CLDN18 Claudin-18 in Homo sapiens

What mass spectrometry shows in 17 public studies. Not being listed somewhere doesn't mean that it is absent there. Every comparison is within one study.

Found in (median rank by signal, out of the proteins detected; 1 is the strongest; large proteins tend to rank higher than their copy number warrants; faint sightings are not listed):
- lung [no. 1600 of 5800 (3 studies, 1500 to 2800)]
- pancreatic duct-like organoids [no. 1600 of 3900 (1 study)]
- pancreatic ductal adenocarcinoma xenograft (Homo sapiens with Mus musculus) [no. 1900 of 2800 (1 study)]
- pancreatic tumor [no. 3300 of 8200 (2 studies, 2500 to 4000)]
- metastatic pancreatic ductal adenocarcinoma tumor [no. 3100 of 7000 (1 study)]
- esophagus [no. 2800 of 5900 (2 studies, 2800 to 2900)]
- gastric cancer cell lines [no. 4300 of 7500 (1 study)]

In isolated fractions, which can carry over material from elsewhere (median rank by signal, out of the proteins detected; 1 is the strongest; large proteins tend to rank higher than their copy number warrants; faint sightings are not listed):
- C91/PL cells, virions (Homo sapiens with Human T-lymphotropic virus 1) [no. 280 of 2100 (1 study)]
- amniotic fluid, extracellular vesicles [no. 510 of 2600 (2 studies, 460 to 570)]

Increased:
- term vs second trimester gestation — extracellular vesicles isolated from human amniotic fluid — 5.3× (n=6)
- neoplastic parenchyma vs histologically healthy acinar parenchyma — microdissected parenchymal regions of pancreas from pancreatic ductal adenocarcinoma patients — 40× (n=9)

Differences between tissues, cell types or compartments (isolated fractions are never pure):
- ductal organoids vs exocrine tissue — Homo sapiens — quantified only in Ductal organoids (n=2)